== Rattus norvegicus Oard1, O-acyl-ADP-ribose deacylase 1 ==

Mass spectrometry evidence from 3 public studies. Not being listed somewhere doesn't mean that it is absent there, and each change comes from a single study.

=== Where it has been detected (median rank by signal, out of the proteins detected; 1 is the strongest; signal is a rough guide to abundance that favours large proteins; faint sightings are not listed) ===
* spermatocytes [rank 1100 of 4300 (1 study)]
* spermatids [rank 1300 of 4200 (1 study)]
* NR8383 cells [rank 3600 of 6000 (1 study)]
* INS-1E cells [rank 5800 of 10000 (1 study)]

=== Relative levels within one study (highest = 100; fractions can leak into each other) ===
* fractions of INS-1E cells: cytoplasm 100, whole 34, membranes 15, nucleus 6

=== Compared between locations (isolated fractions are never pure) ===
* cytoplasm vs total lysate [Rattus norvegicus INS-1E cells]: 2.4× higher (n=3)